# hspa8b (Heat shock cognate 70 kDa protein), Danio rerio

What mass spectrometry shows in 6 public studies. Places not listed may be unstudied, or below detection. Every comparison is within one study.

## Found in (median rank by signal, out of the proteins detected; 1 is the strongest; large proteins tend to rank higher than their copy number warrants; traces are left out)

sperm | rank 15 of 4700 (1 study)
testis | rank 200 of 1100 (1 study)
embryo | rank 280 of 1500 (1 study)
medulla oblongata | rank 300 of 580 (1 study)
PAC2 cells | rank 1100 of 6400 (1 study)

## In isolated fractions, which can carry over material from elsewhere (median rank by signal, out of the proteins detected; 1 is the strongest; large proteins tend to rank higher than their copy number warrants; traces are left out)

lens, cortex | rank 140 of 1600 (1 study)
lens, nucleus | rank 160 of 1500 (1 study)